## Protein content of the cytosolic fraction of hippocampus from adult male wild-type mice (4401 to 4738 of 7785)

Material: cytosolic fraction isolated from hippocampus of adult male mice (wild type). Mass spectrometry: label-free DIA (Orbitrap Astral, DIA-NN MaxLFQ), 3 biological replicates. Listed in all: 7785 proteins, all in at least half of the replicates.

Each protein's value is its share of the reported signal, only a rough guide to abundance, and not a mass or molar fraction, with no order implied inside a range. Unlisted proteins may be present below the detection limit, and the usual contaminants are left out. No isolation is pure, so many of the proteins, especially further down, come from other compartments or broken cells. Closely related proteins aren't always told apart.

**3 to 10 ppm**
Abcb9 — known location: lysosome
Abi3 — known location: cytoplasm
Acbd5 — known location: peroxisome
Ache — known location: synapse and secreted
Actl6a — known location: nucleus
Adam10 — known location: cell membrane and Golgi
Adck1 — known location: mitochondrion
Adcy1 — known location: membrane and cell membrane
Adgrb1 — known location: cell membrane and cell projection
Adhfe1 — known location: mitochondrion
Agpat5 — known location: endoplasmic reticulum and nucleus
Ajm1 — known location: apical cell membrane and cell projection
Akap8 — known location: nucleus and nucleolus
Aldh1a2 — known location: cytoplasm
Ank1 — known location: cytoplasm and cytoskeleton
Ankrd40
Ano8 — known location: cell membrane
Ap4m1 — known location: Golgi and early endosome
Aqr — known location: nucleus and nucleoplasm
Arap1 — known location: cytoplasm and Golgi
Arc — known location: extracellular vesicle membrane and postsynaptic cell membrane
Arhgap31 — known location: cell projection and lamellipodium
Arvcf — known location: cell junction and adherens junction
Ash2l — known location: nucleus
Atn1 — known location: cytoplasm and perinuclear region
Atp11b — known location: recycling endosome membrane and early endosome
Bcas2 — known location: nucleus and nucleolus
Bicd2 — known location: Golgi and cytoplasm
Bmpr2 — known location: cell membrane
Borcs5 — known location: lysosome
Bpnt2 — known location: Golgi
Brap — known location: cytoplasm
C1qtnf4 — known location: secreted
Cacna1a — known location: cell membrane
Cacul1
Cand2 — known location: nucleus
Cbarp — known location: cytoplasmic vesicle and secretory vesicle
Cd34 — known location: membrane
Cdc73 — known location: nucleus
Cdh11 — known location: cell membrane
Cdk16 — known location: cytoplasm and cytoplasmic vesicle
Cep41 — known location: cytoplasm and cytoskeleton
Cers2 — known location: endoplasmic reticulum
Cldnd1 — known location: cell junction and tight junction
Clstn3 — known location: postsynaptic cell membrane and endoplasmic reticulum
Coa7 — known location: mitochondrion
Commd8 — known location: cytoplasm and nucleus
Cptp — known location: cytoplasm and cytosol
Crabp1 — known location: cytoplasm
Crybb1
Csnk1e — known location: cytoplasm and nucleus
Csnk1g3 — known location: cytoplasm
Cstf2 — known location: nucleus
Cstpp1 — known location: cytoplasm and cytoskeleton
Ctbs — known location: lysosome
Ctsl — known location: lysosome and apical cell membrane
Cx3cl1 — known location: cell membrane and secreted
Cyb5d2 — known location: secreted
Cyp2s1 — known location: endoplasmic reticulum and microsome membrane
Cyp7b1 — known location: endoplasmic reticulum and microsome membrane
D3Ertd751e
D430041D05Rik
Dcn — known location: secreted and extracellular space
Dcun1d4 — known location: nucleus
Dhrs7b — known location: endoplasmic reticulum
Dnaja3 — known location: mitochondrion and cytoplasm
Dnajb14 — known location: endoplasmic reticulum and nucleus
Dnajc27 — known location: nucleus
Dock1 — known location: cytoplasm and membrane
Dok6
Dolpp1 — known location: endoplasmic reticulum
Dph7
Dpm3 — known location: endoplasmic reticulum
Dtd2 — known location: cytoplasm
Dtx3 — known location: cytoplasm
Dusp19
Dusp28
Dzip3 — known location: cytoplasm
Eci2 — known location: mitochondrion and peroxisome
Efnb3 — known location: membrane
Enc1 — known location: nucleus and cytoplasm
Epg5 — known location: cytoplasm and perinuclear region
Ephb2 — known location: cell membrane and cell projection
Ergic3 — known location: endoplasmic reticulum and Golgi
Exosc2 — known location: cytoplasm and nucleus
Exosc7 — known location: nucleus and nucleolus
Exosc8 — known location: cytoplasm and nucleus
F3 — known location: membrane
Faim2 — known location: cell membrane and membrane raft
Fam171b — known location: cytoplasmic granule and membrane
Fbxl17 — known location: cytoplasm and nucleus
Fbxl18
Fbxo10 — known location: cytoplasm
Fchsd2 — known location: cytoplasm and cell junction
Fem1aa — known location: mitochondrion and cytoplasm
Ferry3 — known location: cytoplasm and early endosome
Fgf13 — known location: cell projection and filopodium
Flcn — known location: lysosome and cytoplasm
Flrt1 — known location: cell membrane and endoplasmic reticulum
Frk — known location: cytoplasm and nucleus
Gabra5 — known location: postsynaptic cell membrane and cell membrane
Galnt1 — known location: Golgi and secreted
Galnt16 — known location: Golgi
Get1 — known location: endoplasmic reticulum
Gldc — known location: mitochondrion
Glrx5 — known location: mitochondrion
Glt1d1 — known location: secreted
Gprasp2
Grm7 — known location: cell membrane
Gstt3 — known location: cytoplasm
Gtf2a2 — known location: nucleus
Hirip3 — known location: nucleus
Hist2h2aa1 — known location: nucleus and chromosome
Htatip2 — known location: cytoplasm
Htra1 — known location: cell membrane and secreted
Hykk — known location: cytoplasm
Ighm — known location: secreted and cell membrane
Igsf21 — known location: postsynaptic cell membrane
Ik — known location: nucleus and nucleoplasm
Ikbkg — known location: cytoplasm and nucleus
Inafm2
Isca1 — known location: mitochondrion
Isca2 — known location: mitochondrion
Itgb1 — known location: cell membrane and cell projection
Itih2 — known location: secreted
Iws1 — known location: nucleus
Jagn1 — known location: endoplasmic reticulum
Jakmip3 — known location: Golgi
Kbtbd4
Kcnb2 — known location: cell membrane and perikaryon
Kcnj9 — known location: membrane
Kcnn2 — known location: membrane and cytoplasm
Kdelr2 — known location: endoplasmic reticulum and Golgi
Khk
Kiaa0319l — known location: cytoplasmic granule membrane and Golgi
Kiaa1549 — known location: membrane and cell projection
Kifc2 — known location: cytoplasm and cytoskeleton
L2hgdh — known location: mitochondrion
Lamtor2 — known location: late endosome membrane and lysosome
Larp7 — known location: nucleus and nucleoplasm
Lgmn — known location: lysosome
Lifr — known location: cell membrane and secreted
Lims1 — known location: cell junction and focal adhesion
Lmcd1 — known location: cytoplasm and nucleus
Lmna — known location: nucleus and nucleoplasm
Lmo7
Lpcat4 — known location: endoplasmic reticulum
Lrrc73
Lrrtm2 — known location: cell membrane and postsynaptic cell membrane
Lyrm4 — known location: mitochondrion and nucleus
Lztr1 — known location: endomembrane system and recycling endosome
Map3k10
Map3k13 — known location: cytoplasm and membrane
Map4k5 — known location: cytoplasm
Mapk11 — known location: cytoplasm and nucleus
Marchf5 — known location: mitochondrion and endoplasmic reticulum
Mccc2 — known location: mitochondrion
Mcee — known location: mitochondrion
Mcf2l — known location: cytoplasm and cell membrane
Mdga1 — known location: cell membrane
Mef2c — known location: nucleus and cytoplasm
Mettl13 — known location: cytoplasm and nucleus
Mgrn1 — known location: early endosome and cytoplasm
Mindy3 — known location: nucleus
Mmgt1 — known location: endoplasmic reticulum and Golgi
Morn4 — known location: cytoplasm and cell projection
Mpdu1 — known location: membrane
mt-Nd2 — known location: mitochondrion
Mtfp1 — known location: mitochondrion
Mtfr1l — known location: mitochondrion
Mtus2 — known location: cytoplasm and cytoskeleton
Mup1 — known location: secreted
Naaa — known location: lysosome and membrane
Nacc1 — known location: nucleus and cytoplasm
Napepld — known location: Golgi and early endosome membrane
Nat14 — known location: membrane
Nav3 — known location: nucleus
Ndufaf2 — known location: mitochondrion
Ndufaf4 — known location: mitochondrion and membrane
Ndufb7 — known location: mitochondrion
Nek7 — known location: nucleus and cytoplasm
Nf2 — known location: cell membrane and cell projection
Nfu1 — known location: mitochondrion and cytoplasm
Nkiras2 — known location: cytoplasm
Noct — known location: cytoplasm and nucleus
Nol4 — known location: nucleus and nucleolus
Nr3c2 — known location: cytoplasm and nucleus
Nrip2 — known location: nucleus
Nsg2 — known location: membrane and Golgi
Nt5e — known location: cell membrane
Nt5m — known location: mitochondrion
Ntng1 — known location: cell membrane
Nubp2 — known location: nucleus and cytoplasm
Nucb2 — known location: cytoplasm and perikaryon
Nup37 — known location: chromosome and centromere
Nup50 — known location: nucleus and nuclear pore complex
Ociad1 — known location: endosome
Opa3 — known location: mitochondrion
Os9 — known location: endoplasmic reticulum
Otud7a — known location: cytoplasm and nucleus
Pabir1 — known location: nucleus and cytoplasm
Pak5 — known location: mitochondrion and cytoplasm
Pald1 — known location: cytoplasm and cytosol
Parg — known location: nucleus
Parp1 — known location: chromosome and nucleus
Pcdh10
Pcdhga12
Pcp4
Pde1c — known location: lysosome
Pdp1 — known location: mitochondrion
Penk — known location: cytoplasmic vesicle and secretory vesicle
Phkg2
Pkp4 — known location: cell junction and desmosome
Pld1 — known location: cytoplasm and perinuclear region
Plekhb1 — known location: membrane and cytoplasm
Plod1 — known location: rough endoplasmic reticulum membrane
Plpp6 — known location: endoplasmic reticulum and nucleus
Pnn — known location: nucleus and cell junction
Polr3a
Ppp1r14b — known location: cytoplasm
Ppp1r16a — known location: cell membrane
Pptc7 — known location: mitochondrion
Prag1 — known location: cytoplasm and nucleus
Prkcz — known location: cytoplasm and endosome
Psd2 — known location: cell membrane and cell projection
Psme3ip1 — known location: nucleus
Ptdss2 — known location: endoplasmic reticulum and membrane
Ptms
Ptpn1 — known location: endoplasmic reticulum
Ptprt — known location: membrane
Pum2 — known location: cytoplasm and cytoplasmic granule
Ralgps1 — known location: cytoplasm and cell membrane
Raly — known location: nucleus
Rapgef5 — known location: nucleus
Rc3h1 — known location: cytoplasm and p-body
Rcan3
Retreg3 — known location: endoplasmic reticulum
Rfx3 — known location: nucleus
Rgs12 — known location: nucleus and cytoplasm
Rgs17 — known location: membrane and synapse
Rgs20 — known location: membrane and nucleus
Rhot1 — known location: mitochondrion
Rictor — known location: cell membrane and endoplasmic reticulum
Rims3 — known location: synapse
Riok3 — known location: cytoplasm
Rnase4 — known location: secreted
Rnf126 — known location: cytoplasm and nucleus
Robo1 — known location: cell membrane and cell projection
Rps6ka1 — known location: nucleus and cytoplasm
Rps6ka4 — known location: nucleus
Rragd — known location: cytoplasm and nucleus
Rsrc2
Rtn4rl2 — known location: cell membrane and membrane raft
Rufy2 — known location: nucleus
Rundc3b
Rusf1 — known location: membrane
S100a6 — known location: nucleus and cytoplasm
Saal1 — known location: nucleus
Sart1 — known location: nucleus
Sdf2l1 — known location: endoplasmic reticulum
Sec62 — known location: endoplasmic reticulum
Selenoh
Sh2d3c — known location: cytoplasm and cell membrane
Sh3bp1 — known location: cell projection and cell junction
Shisa7 — known location: postsynaptic density membrane
Shpk — known location: cytoplasm
Slc14a1 — known location: cell membrane and basolateral cell membrane
Slc22a23 — known location: membrane
Slc23a2 — known location: cell membrane
Slc27a1 — known location: cell membrane and mitochondrion
Slc37a4
Slc38a1 — known location: cell membrane
Slc39a7 — known location: endoplasmic reticulum and Golgi
Slc4a3 — known location: cell membrane
Slc4a8 — known location: cell membrane and apical cell membrane
Slc7a4 — known location: membrane
Slco1c1 — known location: cell membrane
Smg9
Spock2 — known location: secreted and extracellular space
Srprb — known location: endoplasmic reticulum
Ssh2 — known location: cytoplasm and cytoskeleton
Ssr3 — known location: endoplasmic reticulum
St3gal5 — known location: Golgi
Stau2 — known location: cytoplasm and nucleus
Stmn2 — known location: cytoplasm and perinuclear region
Stt3a — known location: endoplasmic reticulum
Stxbp2
Suox — known location: mitochondrion
Svip — known location: membrane and smooth endoplasmic reticulum membrane
Synj2bp — known location: mitochondrion and cytoplasm
Tbc1d14 — known location: Golgi
Tcof1 — known location: nucleus and nucleolus
Tdrd7 — known location: cytoplasm
Thra — known location: nucleus and cytoplasm
Timm13 — known location: mitochondrion
Timm9 — known location: mitochondrion
Tm9sf3 — known location: membrane
Tmeff1 — known location: cell membrane
Tmem121b
Tmem132a — known location: Golgi and endoplasmic reticulum
Tmem175 — known location: endosome membrane and lysosome
Tmem63b — known location: cell membrane and endoplasmic reticulum
Tmem87a — known location: cell membrane and Golgi
Tnfaip8l1 — known location: cytoplasm
Tomm40 — known location: mitochondrion
Top2b — known location: nucleus and nucleolus
Tor1b — known location: endoplasmic reticulum and nucleus
Tp53bp1 — known location: nucleus and chromosome
Trmt2a — known location: cytoplasm and cytosol
Trnau1ap — known location: nucleus and cytoplasm
Trp53bp1
Trpm3 — known location: cell membrane
Tspyl1 — known location: nucleus and nucleolus
Ttc5 — known location: nucleus and cytoplasm
Ube2a — known location: late endosome and lysosome
Ubl5 — known location: cytoplasm and nucleus
Ubp1 — known location: nucleus
Uck2
Ufl1 — known location: endoplasmic reticulum and cytoplasm
Ulk2 — known location: cytoplasmic vesicle membrane
Unc119 — known location: cytoplasm and cytoskeleton
Unc13c — known location: cytoplasm and membrane
Uqcc1 — known location: mitochondrion and cytoplasmic vesicle
Urm1 — known location: cytoplasm
Usp20 — known location: cytoplasm and endoplasmic reticulum
Vgf — known location: secreted and cytoplasmic vesicle
Vps37b — known location: late endosome membrane
Wdr18 — known location: nucleus and nucleolus
Wdr20 — known location: cytoplasm and nucleus
Wdsub1
Wdtc1
Wnk3 — known location: cytoplasm
Wsb2
Yrdc — known location: cytoplasm and mitochondrion
Zcchc18
Zdhhc17 — known location: Golgi and cytoplasmic vesicle membrane
Zeb2 — known location: nucleus and chromosome
Zfr — known location: nucleus and cytoplasm